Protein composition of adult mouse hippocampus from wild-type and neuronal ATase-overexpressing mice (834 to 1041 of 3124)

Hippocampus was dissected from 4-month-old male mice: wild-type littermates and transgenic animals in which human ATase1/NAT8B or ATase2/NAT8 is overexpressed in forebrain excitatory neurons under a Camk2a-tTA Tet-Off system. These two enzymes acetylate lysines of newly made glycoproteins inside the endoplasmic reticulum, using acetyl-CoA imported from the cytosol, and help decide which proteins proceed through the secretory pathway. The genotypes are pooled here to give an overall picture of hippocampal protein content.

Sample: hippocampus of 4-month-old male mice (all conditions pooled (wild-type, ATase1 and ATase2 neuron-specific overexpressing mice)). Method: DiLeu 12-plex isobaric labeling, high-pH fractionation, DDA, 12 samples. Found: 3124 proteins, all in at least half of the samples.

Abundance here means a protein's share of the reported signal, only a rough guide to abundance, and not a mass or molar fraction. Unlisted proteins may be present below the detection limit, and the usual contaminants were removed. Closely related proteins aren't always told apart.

Rank	Gene	Name	Amount (%)
834	Kiaa1671	Uncharacterized protein KIAA1671	0.033
835	Camk2d	Calcium/calmodulin-dependent protein kinase type II subunit delta	0.032
836	Rpl6	Large ribosomal subunit protein eL6	0.032
837	Nipsnap2	Protein NipSnap homolog 2	0.032
838	Mtmr1	Phosphatidylinositol-3-phosphate phosphatase MTMR1	0.032
839	Slc3a2	Amino acid transporter heavy chain SLC3A2	0.032
840	Flot1	Flotillin-1	0.032
841	Ywhag	14-3-3 protein gamma	0.032
842	Rps9	Small ribosomal subunit protein uS4	0.032
843	Inpp1	Inositol polyphosphate 1-phosphatase	0.032
844	Atp5mg	ATP synthase F(0) complex subunit g, mitochondrial	0.032
845	Dazap1	DAZ-associated protein 1	0.032
846	Psmd12	26S proteasome non-ATPase regulatory subunit 12	0.032
847	Pdlim5	PDZ and LIM domain protein 5	0.032
848	Ehd1	EH domain-containing protein 1	0.032
849	Mcu	Calcium uniporter protein, mitochondrial	0.032
850	Adk	Adenosine kinase	0.032
851	Psmd6	26S proteasome non-ATPase regulatory subunit 6	0.032
852	Rpl27	Large ribosomal subunit protein eL27	0.032
853	Agk	Acylglycerol kinase, mitochondrial	0.032
854	Trim28	Transcription intermediary factor 1-beta	0.032
855	Ephx1	Epoxide hydrolase 1	0.032
856	Psmd11	26S proteasome non-ATPase regulatory subunit 11	0.032
857	Prodh	Proline dehydrogenase 1, mitochondrial	0.032
858	Auh	Methylglutaconyl-CoA hydratase, mitochondrial	0.032
859	Nsfl1c	NSFL1 cofactor p47	0.032
860	Psat1	Phosphoserine aminotransferase	0.032
861	Ank1	Ankyrin-1	0.032
862	Cst3	Cystatin-C	0.032
863	Rps2	Small ribosomal subunit protein uS5	0.032
864	Abi1	Abl interactor 1	0.031
865	Hnrnpa1	Heterogeneous nuclear ribonucleoprotein A1	0.031
866	Srsf7	Serine/arginine-rich splicing factor 7	0.031
867	Epn1/Epn3	Epsin-1	0.031
868	Mat2a	S-adenosylmethionine synthase isoform type-2	0.031
869	Nmt1	Glycylpeptide N-tetradecanoyltransferase 1	0.031
870	Gk	Glycerol kinase	0.031
871	Rps29	Small ribosomal subunit protein uS14	0.031
872	Ntrk3	NT-3 growth factor receptor	0.031
873	Clpb	Mitochondrial disaggregase	0.031
874	Ttyh1	Protein tweety homolog 1	0.031
875	Ilf3	Interleukin enhancer-binding factor 3	0.031
876	Ppp6r2	Serine/threonine-protein phosphatase 6 regulatory subunit 2	0.031
877	Nrgn	Neurogranin	0.031
878	Stub1	E3 ubiquitin-protein ligase CHIP	0.031
879	Rcn2	Reticulocalbin-2	0.031
880	Atp5if1	ATPase inhibitor, mitochondrial	0.031
881	Purb	Transcriptional regulator protein Pur-beta	0.031
882	Serbp1	SERPINE1 mRNA-binding protein 1	0.031
883	Psd3	PH and SEC7 domain-containing protein 3	0.031
884	Rps27a	Ubiquitin-ribosomal protein eS31 fusion protein	0.031
885	St13	Hsc70-interacting protein	0.031
886	Akt1	RAC-alpha serine/threonine-protein kinase	0.031
887	Pcsk2	Neuroendocrine convertase 2	0.031
888	Sf3a1	Splicing factor 3A subunit 1	0.031
889	Arfgap1	ADP-ribosylation factor GTPase-activating protein 1	0.031
890	Eif2s1	Eukaryotic translation initiation factor 2 subunit 1	0.031
891	Znfx1	NFX1-type zinc finger-containing protein 1	0.031
892	Cadm2	Cell adhesion molecule 2	0.031
893	Hdgfl2	Hepatoma-derived growth factor-related protein 2	0.031
894	Psmc6	26S proteasome regulatory subunit 10B	0.031
895	Pura	Transcriptional activator protein Pur-alpha	0.031
896	Lgals1	Galectin-1	0.03
897	Syngr3	Synaptogyrin-3	0.03
898	Me3	NADP-dependent malic enzyme, mitochondrial	0.03
899	Tpm1	Tropomyosin alpha-1 chain	0.03
900	Cbs	Cystathionine beta-synthase	0.03
901	Fam131b	Protein FAM131B	0.03
902	Sf3b1	Splicing factor 3B subunit 1	0.03
903	Rab21	Ras-related protein Rab-21	0.03
904	Ipo9	Importin-9	0.03
905	Lasp1	LIM and SH3 domain protein 1	0.03
906	Tbcd	Tubulin-specific chaperone D	0.03
907	Cnot1	CCR4-NOT transcription complex subunit 1	0.03
908	Rhog	Rho-related GTP-binding protein RhoG	0.03
909	Sv2b	Synaptic vesicle glycoprotein 2B	0.03
910	Crocc	Rootletin	0.03
911	Atp5pb	ATP synthase peripheral stalk subunit b, mitochondrial	0.03
912	Tom1l2	TOM1-like protein 2	0.03
913	Mccc1	Methylcrotonoyl-CoA carboxylase subunit alpha, mitochondrial	0.03
914	Asrgl1	Isoaspartyl peptidase/L-asparaginase	0.03
915	Hexb	Beta-hexosaminidase subunit beta	0.03
916	Ptgr3	Prostaglandin reductase-3	0.03
917	Ndufb8	NADH dehydrogenase [ubiquinone] 1 beta subcomplex subunit 8, mitochondrial	0.03
918	Nampt	Nicotinamide phosphoribosyltransferase	0.03
919	Hgs	Hepatocyte growth factor-regulated tyrosine kinase substrate	0.03
920	Hectd3	E3 ubiquitin-protein ligase HECTD3	0.03
921	Ube2v2/Ube2v1	Ubiquitin-conjugating enzyme E2 variant 2	0.03
922	Vps13c	Intermembrane lipid transfer protein VPS13C	0.03
923	Grm5	Metabotropic glutamate receptor 5	0.03
924	Map4	Microtubule-associated protein 4	0.03
925	Cul3	Cullin-3	0.03
926	Gapvd1	GTPase-activating protein and VPS9 domain-containing protein 1	0.03
927	Homer2	Homer protein homolog 2	0.03
928	Rab3c	Ras-related protein Rab-3C	0.03
929	Gart	Trifunctional purine biosynthetic protein adenosine-3	0.03
930	Tagln	Transgelin	0.03
931	Farsb	Phenylalanine--tRNA ligase beta subunit	0.03
932	Arhgap23	Rho GTPase-activating protein 23	0.03
933	Mapre3	Microtubule-associated protein RP/EB family member 3	0.03
934	Ndufa2	NADH dehydrogenase [ubiquinone] 1 alpha subcomplex subunit 2	0.03
935	Phpt1	14 kDa phosphohistidine phosphatase	0.03
936	Gars1	Glycine--tRNA ligase	0.029
937	Astn1	Astrotactin-1	0.029
938	Pccb	Propionyl-CoA carboxylase beta chain, mitochondrial	0.029
939	Atg2b	Autophagy-related protein 2 homolog B	0.029
940	Rims2	Regulating synaptic membrane exocytosis protein 2	0.029
941	Pip4k2c	Phosphatidylinositol 5-phosphate 4-kinase type-2 gamma	0.029
942	Septin9	Septin-9	0.029
943	Tspan7	Tetraspanin-7	0.029
944	Ak5	Adenylate kinase isoenzyme 5	0.029
945	Prxl2a	Peroxiredoxin-like 2A	0.029
946	Ndufs7	NADH dehydrogenase [ubiquinone] iron-sulfur protein 7, mitochondrial	0.029
947	Nit1	Deaminated glutathione amidase	0.029
948	Ctsb	Cathepsin B	0.029
949	Q8C3W1	Uncharacterized protein C1orf198 homolog	0.029
950	Lars1	Leucine--tRNA ligase, cytoplasmic	0.029
951	Pex5l	PEX5-related protein	0.029
952	Synj2bp	Synaptojanin-2-binding protein	0.029
953	Cadps2	Calcium-dependent secretion activator 2	0.029
954	Klc2	Kinesin light chain 2	0.029
955	Cct7	T-complex protein 1 subunit eta	0.029
956	Gtpbp1	GTP-binding protein 1	0.029
957	Dst	Dystonin	0.029
958	Acsbg1	Long-chain-fatty-acid--CoA ligase ACSBG1	0.029
959	Nedd4	E3 ubiquitin-protein ligase NEDD4	0.029
960	Ociad2	OCIA domain-containing protein 2	0.029
961	Trim32	E3 ubiquitin-protein ligase TRIM32	0.029
962	Tst	Thiosulfate sulfurtransferase	0.029
963	Unc13a	Protein unc-13 homolog A	0.029
964	Psma3	Proteasome subunit alpha type-3	0.029
965	Taok1	Serine/threonine-protein kinase TAO1	0.029
966	Rab11b/Rab11a	Ras-related protein Rab-11B	0.029
967	Dlat	Dihydrolipoyllysine-residue acetyltransferase component of pyruvate dehydrogenase complex, mitochondrial	0.029
968	Kcnma1	Calcium-activated potassium channel subunit alpha-1	0.029
969	Cpm	Carboxypeptidase M	0.029
970	Map7d1	MAP7 domain-containing protein 1	0.028
971	Ndufv3	NADH dehydrogenase [ubiquinone] flavoprotein 3, mitochondrial	0.028
972	Kctd16	BTB/POZ domain-containing protein KCTD16	0.028
973	Ntm	Neurotrimin	0.028
974	Cox7a2	Cytochrome c oxidase subunit 7A2, mitochondrial	0.028
975	Cox6c	Cytochrome c oxidase subunit 6C	0.028
976	Serpinb1a	Leukocyte elastase inhibitor A	0.028
977	Afdn	Afadin	0.028
978	Srsf4	Serine/arginine-rich splicing factor 4	0.028
979	Cops6	COP9 signalosome complex subunit 6	0.028
980	Ccar2	Cell cycle and apoptosis regulator protein 2	0.028
981	Gde1	Glycerophosphodiester phosphodiesterase 1	0.028
982	Cul4a	Cullin-4A	0.028
983	Plxnb1	Plexin-B1	0.028
984	Lgi1	Leucine-rich glioma-inactivated protein 1	0.028
985	Cryz	Quinone oxidoreductase	0.028
986	Cotl1	Coactosin-like protein	0.028
987	Scyl2	SCY1-like protein 2	0.028
988	Cyrib	CYFIP-related Rac1 interactor B	0.028
989	Nrxn2	Neurexin-2	0.028
990	Coq9	Ubiquinone biosynthesis protein COQ9, mitochondrial	0.028
991	Abcf2	ATP-binding cassette sub-family F member 2	0.028
992	Faf2	FAS-associated factor 2	0.028
993	Ubap2l	Ubiquitin-associated protein 2-like	0.028
994	Ap1m1	AP-1 complex subunit mu-1	0.028
995	Eif4a2	Eukaryotic initiation factor 4A-II	0.028
996	Acaa1a/Acaa1b	3-ketoacyl-CoA thiolase A, peroxisomal	0.028
997	Akr1b1	Aldo-keto reductase family 1 member B1	0.028
998	Rac1/Rac2	Ras-related C3 botulinum toxin substrate 1	0.028
999	Ado	2-aminoethanethiol dioxygenase	0.027
1000	Dlst	Dihydrolipoyllysine-residue succinyltransferase component of 2-oxoglutarate dehydrogenase complex, mitochondrial	0.027
1001	Ndufa13	NADH dehydrogenase [ubiquinone] 1 alpha subcomplex subunit 13	0.027
1002	Pcbp1	Poly(rC)-binding protein 1	0.027
1003	Rps3	Small ribosomal subunit protein uS3	0.027
1004	Eif5a/Eif5a2	Eukaryotic translation initiation factor 5A-1	0.027
1005	Rrbp1	Ribosome-binding protein 1	0.027
1006	P4hb	Protein disulfide-isomerase	0.027
1007	Ylpm1	YLP motif-containing protein 1	0.027
1008	Pdhb	Pyruvate dehydrogenase E1 component subunit beta, mitochondrial	0.027
1009	Impact	Protein IMPACT	0.027
1010	Cdc37	Hsp90 co-chaperone Cdc37	0.027
1011	Rtcb	RNA-splicing ligase RtcB homolog	0.027
1012	Pakap	PALM2-AKAP2 fusion protein	0.027
1013	Trap1	Heat shock protein 75 kDa, mitochondrial	0.027
1014	Cadm1	Cell adhesion molecule 1	0.027
1015	Rabggta	Geranylgeranyl transferase type-2 subunit alpha	0.027
1016	Efr3b	Protein EFR3 homolog B	0.027
1017	Dgkg	Diacylglycerol kinase gamma	0.027
1018	Fbl	rRNA 2'-O-methyltransferase fibrillarin	0.027
1019	Hdlbp	Vigilin	0.027
1020	Ak1	Adenylate kinase isoenzyme 1	0.027
1021	G3bp1	Ras GTPase-activating protein-binding protein 1	0.027
1022	Abcb7	Iron-sulfur clusters transporter ABCB7, mitochondrial	0.027
1023	Pitrm1	Presequence protease, mitochondrial	0.027
1024	Rps3a	Small ribosomal subunit protein eS1	0.027
1025	Eif2s3x	Eukaryotic translation initiation factor 2 subunit 3, X-linked	0.027
1026	Nadk2	NAD kinase 2, mitochondrial	0.027
1027	Fech	Ferrochelatase, mitochondrial	0.027
1028	Kctd12	BTB/POZ domain-containing protein KCTD12	0.027
1029	Psd	PH and SEC7 domain-containing protein 1	0.027
1030	Xpnpep1	Xaa-Pro aminopeptidase 1	0.026
1031	Cab39	Calcium-binding protein 39	0.026
1032	Xpo7	Exportin-7	0.026
1033	Dnaja1	DnaJ homolog subfamily A member 1	0.026
1034	Ocrl	Inositol polyphosphate 5-phosphatase OCRL	0.026
1035	Cdc42bpb	Serine/threonine-protein kinase MRCK beta	0.026
1036	Flot2	Flotillin-2	0.026
1037	Septin2	Septin-2	0.026
1038	Slc32a1	Vesicular inhibitory amino acid transporter	0.026
1039	Gyg1	Glycogenin-1	0.026
1040	Ufc1	Ubiquitin-fold modifier-conjugating enzyme 1	0.026
1041	Ccdc47	PAT complex subunit CCDC47	0.026